# DnaJ homolog subfamily B member 5 (Dnajb5) in Mus musculus

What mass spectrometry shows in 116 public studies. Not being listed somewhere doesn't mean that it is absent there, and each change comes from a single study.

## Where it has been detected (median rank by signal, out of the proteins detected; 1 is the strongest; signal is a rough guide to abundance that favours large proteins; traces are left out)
* muscle: no. 720 of 3500 (1 study)
* soleus muscle: no. 1200 of 4900 (4 studies, 1100 to 2300)
* gastrocnemius muscle: no. 1200 of 3800 (4 studies, 720 to 1500)
* skeletal muscle: no. 1300 of 3700 (12 studies, middle half 1200 to 1400)
* skeletal muscle fibers: no. 930 of 1700 (2 studies, 610 to 1300)
* diaphragm: no. 1900 of 6100 (1 study)
* forebrain excitatory neurons: no. 1800 of 4700 (1 study)
* quadriceps muscle: no. 1500 of 3100 (3 studies, 920 to 1800)
* tibialis anterior muscle: no. 1600 of 3000 (1 study)
* muscle-tendon junction: no. 1700 of 3400 (1 study)
* large intestine: no. 2600 of 7300 (1 study)
* prefrontal cortex: no. 2500 of 6300 (2 studies, 2300 to 2600)
* cortical neurons: no. 2900 of 7700 (2 studies, 1800 to 3900)
* heart left ventricle: no. 2300 of 5100 (2 studies, 2100 to 2500)
* cultured hippocampal neurons: no. 2200 of 4400 (1 study)
* cardiomyocytes: no. 2500 of 5800 (2 studies, 1700 to 3400)
* thoracic aorta: no. 3100 of 7900 (1 study)
* neuroblastoma tumor: no. 3300 of 8200 (2 studies, 3100 to 3600)
* cerebral cortex: no. 3100 of 6500 (6 studies, 2500 to 4000)
* heart: no. 2500 of 4300 (6 studies, 2200 to 4000)
* colon: no. 3400 of 7500 (5 studies, 1600 to 4700)
* primary neurons: no. 3700 of 9200 (1 study)
* aorta: no. 2700 of 4600 (2 studies, 2200 to 3200)
* brain: no. 3400 of 6900 (15 studies, middle half 3000 to 4000)
* right ventricle: no. 3000 of 4900 (1 study)
* left ventricle: no. 3100 of 5100 (2 studies, 2600 to 3500)
* CD8+ T cells: no. 3700 of 7300 (2 studies, 3400 to 4000)
* hippocampus: no. 3300 of 5500 (14 studies, middle half 2700 to 3500)
* embryo head: no. 3900 of 7400 (1 study)
* cerebellum: no. 3700 of 6400 (2 studies, 3100 to 4200)
* Neuro-2a cells: no. 4000 of 7200 (2 studies, 3600 to 4400)
* spinal cord stem cell cultures: no. 4200 of 7700 (1 study)
* striatum: no. 3900 of 6500 (3 studies, 3000 to 4400)
* Th2 cells: no. 4200 of 7200 (1 study)
* small intestine: no. 4100 of 6900 (1 study)
* midbrain: no. 3500 of 5100 (1 study)
* jejunum: no. 4400 of 7600 (2 studies, 3800 to 5000)
* thalamus: no. 4800 of 8800 (1 study)
* embryonic fibroblasts: no. 4800 of 8800 (1 study)
* stomach: no. 4500 of 7700 (3 studies, 2200 to 5800)
* hippocampal neurons: no. 4600 of 8000 (1 study)
* cortex: no. 4200 of 6700 (1 study)
* liver: no. 5700 of 11000 (1 study)
* intestine: no. 5200 of 8000 (1 study)
* lung: no. 5800 of 9700 (1 study)
* kidney: no. 7100 of 11000 (1 study)

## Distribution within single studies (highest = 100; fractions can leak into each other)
* brain 100, liver 60, kidney 30
* skeletal muscle 100, stomach 44, large intestine 38, heart 32, down to lung 16
* frontal cortex 100, olfactory bulb 95, hippocampus 94, septum 59, down to tectum 41

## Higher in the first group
* LPS and IL-4 (24 h) vs naive — CD19+ B cells sorted from lymph nodes of adult C57BL/6 mice — 2x (n=3)
* anti-CD40 + IL-4 (40 h) vs naive — B cells purified from lymph nodes of adult C57BL/6 mice — 1.8x (n=3)
* anti-IgM + anti-CD40 + IL-4 (40 h) vs naive — B cells purified from lymph nodes of adult C57BL/6 mice — 2.2x (n=3)
* germline Ucp1 knockout vs wild type — brown adipose tissue of adult mice — 2.1x (n=8)
* FOXK1 overexpression vs empty vector, non-stimulated — primary CD4+ T cells from mice transduced with a Foxk1 vector vs primary CD4+ T cells from mice transduced with an empty vector — 1.7x (n=4)
* CD3/CD28 activation for 24 h vs non-stimulated, empty vector — primary CD4+ T cells from mice transduced with an empty vector — 2.5x (n=4)
* CD3/CD28 activation for 48 h vs non-stimulated, empty vector — primary CD4+ T cells from mice transduced with an empty vector — 2.7x (n=4)
* CD3/CD28 stimulation for 48 h vs not stimulated, Foxk1 knockout — CD8+ T cells from wild-type mice — 1.7x (n=4)
* treated vs untreated — distal colon of mice — 1.7x (n=8)
* 48 h of epiblast-like cell induction vs untreated — mouse embryonic stem cells (E14TG2a) differentiated towards epiblast-like cells — quantified only in 48 h (n=4)
* Alpk3 W1538X mutant (control AAV9) vs wild type — hearts of adult C57BL/6J mice — 1.5x (n=5)
* 6-AN/Cys@ZIF-8 (24 h) vs untreated — mouse Hepa1-6 hepatoma cells — 1.9x (n=4)
* pilocarpine-induced status epilepticus vs mock treatment, both 24 h after, diazepam given to both — hippocampus of adult male C57BL/6N mice — 1.5x (n=4)

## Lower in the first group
* anti-IgM + anti-CD40 (40 h) vs naive — B cells purified from lymph nodes of adult C57BL/6 mice — quantified only in naive (n=3)
* PD184352 (2 uM) vs no inhibitor, both GP33-stimulated for 24 h — CD8 T cells sorted from lymph nodes of P14 TCR-transgenic mice after in vitro peptide stimulation — 1.8x (n=3)
* DSS colitis day 38 vs healthy — decellularized extracellular matrix of colon from mice — 2.1x (n=5)
* COX10 knockout vs wild type — gastrocnemius muscle of adult male mice — 2.6x (n=3)
* heterozygous Chchd10 mutant knock-in vs wild type — heart tissue of mice — 1.6x (n=4)
* IL-4 vs untreated — cultured primary mouse mast cells — 1.8x (n=4)
* IgE and IL-4 vs untreated — cultured primary mouse mast cells — 1.8x (n=4)
* IgE, IL-4 and IL-33 vs untreated — cultured primary mouse mast cells — 1.6x (n=4)
* p300/CBP double knockout (day 3) vs wild type — tibialis anterior skeletal muscle of adult mice — 1.4x (n=3)
* p300/CBP double knockout (day 5) vs wild type — tibialis anterior skeletal muscle of adult mice — 1.8x (n=3)
* smooth muscle-specific LRP1 knockout vs wild type — superior mesenteric artery of 14-week-old mice — quantified only in wild type (n=4)

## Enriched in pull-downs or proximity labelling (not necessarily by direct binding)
* PSD95 turboID vs cytosolic turboID — streptavidin pull-downs of biotinylated proteins from mouse cortical neurons — 2.6x (n=2)
* PSD95 intrabody-TurboID vs control TurboID, wild-type mice, 1 month — biotinylated proteins captured from hippocampal CA1 pyramidal neurons of mice — 7.3x (n=4)
* PSD95 intrabody-TurboID vs control TurboID, AppNL-G-F mice, 1 month — biotinylated proteins captured from hippocampal CA1 pyramidal neurons of mice — 5.5x (n=4)
* PSD95 intrabody-TurboID vs control TurboID, wild-type mice, 6 months — biotinylated proteins captured from hippocampal CA1 pyramidal neurons of mice — 5.1x (n=4)
* PSD95 intrabody-TurboID vs control TurboID, AppNL-G-F mice, 6 months — biotinylated proteins captured from hippocampal CA1 pyramidal neurons of mice — 6.2x (n=4); this study has 3 more such comparisons
* Avi-PLEKHS1 pull-down vs untagged control pull-down, Pten wild type — streptavidin pull-downs from prostate of mice — 2.1x (n=2)
* PSD-targeted TurboID vs cytoplasmic TurboID — streptavidin pull-downs from somatosensory cortex of Tlx3-Cre mice (layer 5 IT neurons) — 3.7x (n=3)
* PSD-targeted TurboID vs no TurboID — streptavidin pull-downs from somatosensory cortex of Sim1-Cre mice (layer 5 PT neurons) — quantified only in Sim1 PSD (n=2)
* PSD-targeted TurboID vs cytoplasmic TurboID — streptavidin pull-downs from somatosensory cortex of Sim1-Cre mice (layer 5 PT neurons) — 2.9x (n=3)

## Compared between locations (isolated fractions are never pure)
* cerebellum vs frontal cortex — Mus musculus — 2.4x lower (n=8)
* distal vs proximal colon epithelium — Mus musculus — 2.1x higher (n=4)
* kidney vs brain — Mus musculus — 3.3x lower (n=2)
* liver vs brain — Mus musculus — 1.7x lower (n=2)
* tendon vs muscle-tendon junction — soleus muscle of mice, dissected into parts — 4.2x lower (n=4)